**YGR042W, Uncharacterized protein YGR042W, Saccharomyces cerevisiae**

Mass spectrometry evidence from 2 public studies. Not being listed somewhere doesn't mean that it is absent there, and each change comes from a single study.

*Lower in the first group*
- Zeocin vs untreated, in wild-type cells [chromatin fraction of alpha-factor G1-arrested Saccharomyces cerevisiae cells]: 1.7-fold (n=3)

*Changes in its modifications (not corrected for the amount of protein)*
- S177 phosphorylation (P53227): nitrogen starvation vs exponential growth, wild type [Saccharomyces cerevisiae wild-type cells grown in synthetic dextrose complete medium]: 2-fold lower (n=6)
- T141 phosphorylation (P53227): nitrogen starvation vs exponential growth, wild type [Saccharomyces cerevisiae wild-type cells grown in synthetic dextrose complete medium]: 1.5-fold lower (n=6)